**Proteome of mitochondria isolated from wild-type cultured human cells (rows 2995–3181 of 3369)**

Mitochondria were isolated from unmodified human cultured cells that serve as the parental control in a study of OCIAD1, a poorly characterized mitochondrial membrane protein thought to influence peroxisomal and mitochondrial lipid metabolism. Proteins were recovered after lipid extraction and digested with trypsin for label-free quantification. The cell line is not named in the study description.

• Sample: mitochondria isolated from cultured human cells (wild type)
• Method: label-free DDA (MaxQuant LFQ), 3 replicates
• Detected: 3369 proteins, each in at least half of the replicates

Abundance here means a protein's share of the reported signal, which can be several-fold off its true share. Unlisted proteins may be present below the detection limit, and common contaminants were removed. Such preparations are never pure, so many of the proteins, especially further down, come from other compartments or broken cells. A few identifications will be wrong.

WDR48 (WD repeat-containing protein 48): 12 ppm, detected in 2 of 3, known location: nucleus and cytoplasm; SCRN1 (Secernin-1): 12 ppm, known location: cytoplasm; COPS8 (COP9 signalosome complex subunit 8): 12 ppm, known location: cytoplasm and nucleus; GEMIN5 (Gem-associated protein 5): 12 ppm, known location: nucleus and nucleoplasm; PEX13 (Peroxisomal membrane protein PEX13): 12 ppm, detected in 2 of 3, known location: peroxisome; TMEM201 (Transmembrane protein 201): 12 ppm, detected in 2 of 3, known location: nucleus and cytoplasm; RIOK2 (Serine/threonine-protein kinase RIO2): 12 ppm, known location: cytoplasm; SLC25A15 (Mitochondrial ornithine transporter 1): 12 ppm, detected in 2 of 3, known location: mitochondrion; SMARCE1 (SWI/SNF-related matrix-associated actin-dependent regulator of chromatin subfamily E member 1): 12 ppm, detected in 2 of 3, known location: nucleus; ESD (S-formylglutathione hydrolase): 12 ppm, known location: cytoplasm and cytoplasmic vesicle; PRPF31 (U4/U6 small nuclear ribonucleoprotein Prp31): 12 ppm, known location: nucleus and cajal body; CAPN7 (Calpain-7): 11 ppm, detected in 2 of 3, known location: nucleus; FTSJ3 (pre-rRNA 2'-O-ribose RNA methyltransferase FTSJ3): 11 ppm, known location: nucleus and nucleolus; GTPBP4 (GTP-binding protein 4): 11 ppm, known location: nucleus and nucleolus; LYAR (Cell growth-regulating nucleolar protein): 11 ppm, detected in 2 of 3, known location: nucleus and nucleolus; HSPA14 (Heat shock 70 kDa protein 14): 11 ppm, detected in 2 of 3, known location: cytoplasm and cytosol; FRG1 (Protein FRG1): 11 ppm, detected in 2 of 3, known location: nucleus and cajal body; SPAST (Spastin): 11 ppm, detected in 2 of 3, known location: membrane and endoplasmic reticulum; MYCBP2 (E3 ubiquitin-protein ligase MYCBP2): 11 ppm, detected in 2 of 3, known location: nucleus and cell projection; NUP42 (Nucleoporin NUP42): 11 ppm, detected in 2 of 3, known location: nucleus and nuclear pore complex; SAMD4B (Protein Smaug homolog 2): 11 ppm, detected in 2 of 3, known location: cytoplasm and nucleus; WDR70 (WD repeat-containing protein 70): 11 ppm, detected in 2 of 3; SNRPA1 (U2 small nuclear ribonucleoprotein A'): 11 ppm, detected in 2 of 3, known location: nucleus.
MYO5A (Unconventional myosin-Va): 11 ppm; LSM5 (U6 snRNA-associated Sm-like protein LSm5): 11 ppm, detected in 2 of 3, known location: nucleus; INPP5K (Inositol polyphosphate 5-phosphatase K): 11 ppm, detected in 2 of 3, known location: endoplasmic reticulum and cytoplasm; NHP2 (H/ACA ribonucleoprotein complex subunit 2): 11 ppm, detected in 2 of 3, known location: nucleus and nucleolus; PTBP3 (Polypyrimidine tract-binding protein 3): 11 ppm, detected in 2 of 3; PRKD2 (Serine/threonine-protein kinase D2): 11 ppm, known location: cytoplasm and cell membrane; TM7SF3 (Transmembrane 7 superfamily member 3): 11 ppm, known location: cell membrane; PPP1R12C (Protein phosphatase 1 regulatory subunit 12C): 11 ppm, detected in 2 of 3, known location: cytoplasm and cytoskeleton; MLLT11 (Protein AF1q): 11 ppm, detected in 2 of 3, known location: nucleus and cytoplasm; RBM14 (RNA-binding protein 14): 11 ppm, known location: nucleus and nucleolus; SNX18 (Sorting nexin-18): 11 ppm, known location: endomembrane system and endosome membrane; RFT1 (Man(5)GlcNAc(2)-PP-dolichol translocation protein RFT1): 11 ppm, detected in 2 of 3, known location: endoplasmic reticulum; SPART (Spartin): 11 ppm, detected in 2 of 3, known location: cytoplasm and midbody; TPP2 (Tripeptidyl-peptidase 2): 11 ppm, known location: cytoplasm and nucleus; NUBP2 (Cytosolic Fe-S cluster assembly factor NUBP2): 11 ppm, detected in 2 of 3, known location: nucleus and cytoplasm; MAGED2 (Melanoma-associated antigen D2): 11 ppm; FCGRT (IgG receptor FcRn large subunit p51): 11 ppm, detected in 2 of 3, known location: cell membrane and endosome membrane; PSMC1 (26S proteasome regulatory subunit 4): 11 ppm, known location: cytoplasm and nucleus; BDH2 (Dehydrogenase/reductase SDR family member 6): 11 ppm, detected in 2 of 3, known location: cytoplasm; SCFD2 (Sec1 family domain-containing protein 2): 11 ppm, detected in 2 of 3; POLD1 (DNA polymerase delta catalytic subunit): 11 ppm, known location: nucleus; ARCN1 (Coatomer subunit delta): 11 ppm, detected in 2 of 3, known location: cytoplasm and Golgi; MAGOH (Protein mago nashi homolog): 11 ppm, known location: nucleus and cytoplasm.
CHD4 (Chromodomain-helicase-DNA-binding protein 4): 11 ppm, detected in 2 of 3, known location: nucleus and cytoplasm; NAT10 (RNA cytidine acetyltransferase): 11 ppm, known location: nucleus and nucleolus; LTV1 (Protein LTV1 homolog): 11 ppm, known location: cytoplasm; TMF1 (TATA element modulatory factor): 11 ppm, detected in 2 of 3, known location: cytoplasm and nucleus; ADRM1 (Proteasomal ubiquitin receptor ADRM1): 11 ppm, known location: cytoplasm and nucleus; WDR46 (WD repeat-containing protein 46): 11 ppm, known location: nucleus and nucleolus; LSM4 (U6 snRNA-associated Sm-like protein LSm4): 11 ppm, detected in 2 of 3, known location: nucleus; RIF1 (Telomere-associated protein RIF1): 11 ppm, detected in 2 of 3, known location: nucleus and chromosome; NDUFAF6 (NADH dehydrogenase (ubiquinone) complex I, assembly factor 6): 11 ppm, known location: mitochondrion and cytoplasm; PGM3 (Phosphoacetylglucosamine mutase): 11 ppm; CHTOP (Chromatin target of PRMT1 protein): 11 ppm, detected in 2 of 3, known location: nucleus and nucleolus; YTHDF3/YTHDF1 (YTH domain-containing family protein 3): 11 ppm, detected in 2 of 3, known location: cytoplasm and cytosol; NT5C (5'(3')-deoxyribonucleotidase, cytosolic type): 11 ppm, known location: cytoplasm; HSPBP1 (Hsp70-binding protein 1): 11 ppm; DDX47 (Probable ATP-dependent RNA helicase DDX47): 10 ppm, known location: nucleus and nucleolus; OGT (UDP-N-acetylglucosamine--peptide N-acetylglucosaminyltransferase 110 kDa subunit): 10 ppm, known location: nucleus and cytoplasm; HBS1L (HBS1-like protein): 10 ppm, known location: cytoplasm; SLC25A36 (Solute carrier family 25 member 36): 10 ppm, detected in 2 of 3, known location: mitochondrion; LRCH3 (DISP complex protein LRCH3): 10 ppm, detected in 2 of 3, known location: cytoplasm; POLR2E (DNA-directed RNA polymerases I, II, and III subunit RPABC1): 10 ppm, detected in 2 of 3, known location: nucleus and nucleolus; IMP3 (U3 small nucleolar ribonucleoprotein protein IMP3): 10 ppm, detected in 2 of 3, known location: nucleus and nucleolus; DPYSL3 (Dihydropyrimidinase-related protein 3): 10 ppm, detected in 2 of 3, known location: cytoplasm and cell projection; YBX3 (Y-box-binding protein 3): 10 ppm, detected in 2 of 3, known location: cytoplasm and nucleus.
ISYNA1 (Inositol-3-phosphate synthase 1): 10 ppm, known location: cytoplasm; CIAPIN1 (Anamorsin): 10 ppm, known location: cytoplasm and nucleus; POLR1C (DNA-directed RNA polymerases I and III subunit RPAC1): 10 ppm, detected in 2 of 3, known location: nucleus and nucleolus; CD46 (Membrane cofactor protein): 10 ppm, known location: cytoplasmic vesicle and secretory vesicle; DDX41 (Probable ATP-dependent RNA helicase DDX41): 10 ppm, known location: nucleus and cytoplasm; SRSF7 (Serine/arginine-rich splicing factor 7): 10 ppm, detected in 2 of 3, known location: nucleus and cytoplasm; ATXN10 (Ataxin-10): 10 ppm, known location: cytoplasm and perinuclear region; SHPK (Sedoheptulokinase): 10 ppm, detected in 2 of 3, known location: cytoplasm; SPC24 (Kinetochore protein Spc24): 10 ppm, detected in 2 of 3, known location: nucleus and chromosome; EIF2B1 (Translation initiation factor eIF2B subunit alpha): 10 ppm, detected in 2 of 3, known location: cytoplasm and cytosol; CCAR2 (Cell cycle and apoptosis regulator protein 2): 10 ppm, known location: nucleus and cytoplasm; HNRNPH2 (Heterogeneous nuclear ribonucleoprotein H2): 10 ppm, known location: nucleus and nucleoplasm; STAU2 (Double-stranded RNA-binding protein Staufen homolog 2): 10 ppm, detected in 2 of 3, known location: cytoplasm and nucleus; TMA16 (Translation machinery-associated protein 16): 10 ppm, detected in 2 of 3, known location: nucleus; PNO1 (RNA-binding protein PNO1): 10 ppm, known location: nucleus and nucleolus; CBS (Cystathionine beta-synthase): 10 ppm, detected in 2 of 3, known location: cytoplasm and nucleus; AARS1 (Alanine--tRNA ligase, cytoplasmic): 10 ppm, known location: cytoplasm and nucleus; CAPN2 (Calpain-2 catalytic subunit): 9.9 ppm, known location: cytoplasm and cell membrane; EIF2B4 (Translation initiation factor eIF2B subunit delta): 9.8 ppm, detected in 2 of 3, known location: cytoplasm and cytosol; SCYL1 (N-terminal kinase-like protein): 9.8 ppm, detected in 2 of 3, known location: cytoplasm and cytoskeleton; USP7 (Ubiquitin carboxyl-terminal hydrolase 7): 9.8 ppm, detected in 2 of 3, known location: nucleus and cytoplasm; IDH1 (Isocitrate dehydrogenase [NADP] cytoplasmic): 9.8 ppm, known location: cytoplasm and cytosol; KRR1 (KRR1 small subunit processome component homolog): 9.8 ppm, detected in 2 of 3, known location: nucleus and nucleolus.
DNAAF5 (Dynein axonemal assembly factor 5): 9.8 ppm, known location: cytoplasm and dynein axonemal particle; MTERF1 (Transcription termination factor 1, mitochondrial): 9.8 ppm, detected in 2 of 3, known location: mitochondrion; PPP1R7 (Protein phosphatase 1 regulatory subunit 7): 9.8 ppm, known location: nucleus; SEC22A (Vesicle-trafficking protein SEC22a): 9.8 ppm, detected in 2 of 3, known location: endoplasmic reticulum; SIRPA/SIRPB1 (Tyrosine-protein phosphatase non-receptor type substrate 1): 9.7 ppm, detected in 2 of 3, known location: membrane; CHERP (Calcium homeostasis endoplasmic reticulum protein): 9.7 ppm, known location: cytoplasm and perinuclear region; MACROH2A2 (Core histone macro-H2A.2): 9.7 ppm, known location: nucleus and chromosome; TTLL12 (Tubulin--tyrosine ligase-like protein 12): 9.7 ppm, known location: cytoplasm and midbody; PPAT (Amidophosphoribosyltransferase): 9.7 ppm; LSM2 (U6 snRNA-associated Sm-like protein LSm2): 9.7 ppm, detected in 2 of 3, known location: nucleus; UBE2O ((E3-independent) E2 ubiquitin-conjugating enzyme): 9.6 ppm, known location: cytoplasm and nucleus; ANP32E (Acidic leucine-rich nuclear phosphoprotein 32 family member E): 9.6 ppm, detected in 2 of 3, known location: cytoplasm and nucleus; PRKAG1 (5'-AMP-activated protein kinase subunit gamma-1): 9.6 ppm, detected in 2 of 3; PPM1G (Protein phosphatase 1G): 9.6 ppm, known location: cytoplasm and membrane; APOBEC3C (DNA dC->dU-editing enzyme APOBEC-3C): 9.5 ppm, detected in 2 of 3, known location: nucleus and cytoplasm; ASNS (Asparagine synthetase [glutamine-hydrolyzing]): 9.5 ppm; ALG12 (Dol-P-Man:Man(7)GlcNAc(2)-PP-Dol alpha-1,6-mannosyltransferase): 9.5 ppm, detected in 2 of 3, known location: endoplasmic reticulum; NUMA1 (Nuclear mitotic apparatus protein 1): 9.5 ppm, known location: nucleus and nucleoplasm; CHAF1B (Chromatin assembly factor 1 subunit B): 9.5 ppm, detected in 2 of 3, known location: nucleus and cytoplasm; IWS1 (Protein IWS1 homolog): 9.4 ppm, detected in 2 of 3, known location: nucleus; HDAC1 (Histone deacetylase 1): 9.4 ppm, detected in 2 of 3, known location: nucleus; DIS3 (Exosome complex exonuclease RRP44): 9.4 ppm, detected in 2 of 3, known location: cytoplasm and nucleus; VPS53 (Vacuolar protein sorting-associated protein 53 homolog): 9.4 ppm, detected in 2 of 3, known location: Golgi and endosome membrane.
UAP1 (UDP-N-acetylhexosamine pyrophosphorylase): 9.4 ppm, known location: cytoplasm and cytosol; NIBAN1 (Protein Niban 1): 9.4 ppm, detected in 2 of 3, known location: cytoplasm and membrane; CDC27 (Cell division cycle protein 27 homolog): 9.3 ppm, detected in 2 of 3, known location: nucleus and cytoplasm; CDK4 (Cyclin-dependent kinase 4): 9.3 ppm, detected in 2 of 3, known location: cytoplasm and nucleus; NUS1 (Dehydrodolichyl diphosphate synthase complex subunit NUS1): 9.2 ppm, known location: endoplasmic reticulum; CHAF1A (Chromatin assembly factor 1 subunit A): 9.2 ppm, detected in 2 of 3, known location: nucleus; GNPDA1 (Glucosamine-6-phosphate deaminase 1): 9.2 ppm, detected in 2 of 3, known location: cytoplasm; HNRNPLL (Heterogeneous nuclear ribonucleoprotein L-like): 9.2 ppm; LACTB2 (Endoribonuclease LACTB2): 9.2 ppm, detected in 2 of 3, known location: mitochondrion; HNRNPUL2 (Heterogeneous nuclear ribonucleoprotein U-like protein 2): 9.2 ppm, known location: nucleus; ZNF326 (DBIRD complex subunit ZNF326): 9.2 ppm, detected in 2 of 3, known location: nucleus; CD44 (CD44 antigen): 9.1 ppm, detected in 2 of 3, known location: cell membrane and cell projection; NEK7 (Serine/threonine-protein kinase Nek7): 9.1 ppm, known location: nucleus and cytoplasm; AKAP12 (A-kinase anchor protein 12): 9.1 ppm, known location: cytoplasm and cell cortex; TRIP6 (Thyroid receptor-interacting protein 6): 9.1 ppm, detected in 2 of 3, known location: cytoplasm and cytoskeleton; CCAR1 (Cell division cycle and apoptosis regulator protein 1): 9 ppm, detected in 2 of 3, known location: cytoplasm and perinuclear region; LAS1L (Ribosomal biogenesis protein LAS1L): 9 ppm, detected in 2 of 3, known location: nucleus and nucleolus; ELOB (Elongin-B): 9 ppm, known location: nucleus; DCTN5 (Dynactin subunit 5): 9 ppm, detected in 2 of 3, known location: cytoplasm and cytoskeleton; BYSL (Bystin): 9 ppm, detected in 2 of 3, known location: cytoplasm and nucleus; CPNE1 (Copine-1): 8.9 ppm, detected in 2 of 3, known location: nucleus and cytoplasm; RBM22 (Pre-mRNA-splicing factor RBM22): 8.9 ppm, detected in 2 of 3, known location: nucleus and cytoplasm; ITPA (Inosine triphosphate pyrophosphatase): 8.9 ppm, detected in 2 of 3, known location: cytoplasm.
GDI1 (Rab GDP dissociation inhibitor alpha): 8.9 ppm, known location: cytoplasm and Golgi; ADAR (Double-stranded RNA-specific adenosine deaminase): 8.9 ppm, known location: cytoplasm and nucleus; ULBP2 (UL16-binding protein 2): 8.8 ppm, detected in 2 of 3, known location: cell membrane and endoplasmic reticulum; DCAF7 (DDB1- and CUL4-associated factor 7): 8.7 ppm, detected in 2 of 3, known location: cytoplasm and nucleus; PPID (Peptidyl-prolyl cis-trans isomerase D): 8.7 ppm, detected in 2 of 3, known location: cytoplasm and nucleus; NOL7 (U3 small nucleolar RNA-associated protein NOL7): 8.6 ppm, detected in 2 of 3, known location: nucleus and nucleolus; LSM3 (U6 snRNA-associated Sm-like protein LSm3): 8.6 ppm, detected in 2 of 3, known location: nucleus; ALDH16A1 (Aldehyde dehydrogenase family 16 member A1): 8.6 ppm, detected in 2 of 3; RAB4B (Ras-related protein Rab-4B): 8.5 ppm, known location: cell membrane and early endosome membrane; USP39 (Ubiquitin carboxyl-terminal hydrolase 39): 8.5 ppm, detected in 2 of 3, known location: nucleus; PDCD2L (Programmed cell death protein 2-like): 8.5 ppm; EXOSC3 (Exosome complex component RRP40): 8.5 ppm, detected in 2 of 3, known location: cytoplasm and nucleus; USO1 (General vesicular transport factor p115): 8.5 ppm, known location: cytoplasm and cytosol; NOL11 (Nucleolar protein 11): 8.4 ppm, known location: nucleus and nucleolus; CPSF2 (Cleavage and polyadenylation specificity factor subunit 2): 8.4 ppm, detected in 2 of 3, known location: nucleus; TTC4 (Tetratricopeptide repeat protein 4): 8.4 ppm, detected in 2 of 3, known location: nucleus and nucleoplasm; USP19 (Ubiquitin carboxyl-terminal hydrolase 19): 8.4 ppm, known location: endoplasmic reticulum; DIMT1 (Dimethyladenosine transferase): 8.3 ppm, detected in 2 of 3, known location: nucleus and nucleoplasm; PRRC2A (Protein PRRC2A): 8.3 ppm, detected in 2 of 3, known location: cytoplasm and nucleus; IPO8 (Importin-8): 8.3 ppm, detected in 2 of 3, known location: cytoplasm and nucleus; DDX42 (ATP-dependent RNA helicase DDX42): 8.3 ppm, detected in 2 of 3, known location: cytoplasm and nucleus; UBE2V2 (Ubiquitin-conjugating enzyme E2 variant 2): 8.3 ppm, detected in 2 of 3; CAST (Calpastatin): 8.3 ppm.
PSPH (Phosphoserine phosphatase): 8.2 ppm, detected in 2 of 3, known location: cytoplasm and cytosol; MDC1 (Mediator of DNA damage checkpoint protein 1): 8.2 ppm, known location: nucleus and chromosome; INTS3 (Integrator complex subunit 3): 8.2 ppm, detected in 2 of 3, known location: nucleus and cytoplasm; TAX1BP3 (Tax1-binding protein 3): 8.1 ppm, detected in 2 of 3, known location: cytoplasm and nucleus; SMS (Spermine synthase): 8.1 ppm, detected in 2 of 3; CTBP2 (C-terminal-binding protein 2): 8.1 ppm, detected in 2 of 3, known location: nucleus and synapse; SMAD4 (Mothers against decapentaplegic homolog 4): 8.1 ppm, detected in 2 of 3, known location: cytoplasm and nucleus; CYP7B1 (Cytochrome P450 7B1): 8 ppm, detected in 2 of 3, known location: endoplasmic reticulum and microsome membrane; PAK2 (Serine/threonine-protein kinase PAK 2): 8 ppm, known location: cytoplasm and nucleus; GAMT (Guanidinoacetate N-methyltransferase): 7.9 ppm, detected in 2 of 3; GSS (Glutathione synthetase): 7.9 ppm; EFR3B (Protein EFR3 homolog B): 7.9 ppm, detected in 2 of 3, known location: cell membrane and cytoplasm; AGL (Glycogen debranching enzyme): 7.9 ppm, known location: cytoplasm; GTF3C3 (General transcription factor 3C polypeptide 3): 7.9 ppm, detected in 2 of 3, known location: nucleus; ATL3 (Atlastin-3): 7.8 ppm, known location: endoplasmic reticulum; SARS1 (Serine--tRNA ligase, cytoplasmic): 7.8 ppm, known location: cytoplasm and nucleus; CTBP1 (C-terminal-binding protein 1): 7.8 ppm, detected in 2 of 3, known location: cytoplasm and nucleus; PAFAH1B2 (Platelet-activating factor acetylhydrolase IB subunit alpha2): 7.8 ppm, known location: cytoplasm; RNPEP (Aminopeptidase B): 7.8 ppm, known location: secreted; THOC1 (THO complex subunit 1): 7.8 ppm, detected in 2 of 3, known location: nucleus and nucleoplasm; GGT7 (Glutathione hydrolase 7): 7.7 ppm, known location: membrane; SNRNP40 (U5 small nuclear ribonucleoprotein 40 kDa protein): 7.7 ppm, known location: nucleus; SHTN1 (Shootin-1): 7.6 ppm, detected in 2 of 3, known location: perikaryon and cell projection.
SSRP1 (FACT complex subunit SSRP1): 7.6 ppm, known location: nucleus and nucleolus; NOP10 (H/ACA ribonucleoprotein complex subunit 3): 7.6 ppm, detected in 2 of 3, known location: nucleus and nucleolus; WBP11 (WW domain-binding protein 11): 7.6 ppm, detected in 2 of 3, known location: nucleus and cytoplasm.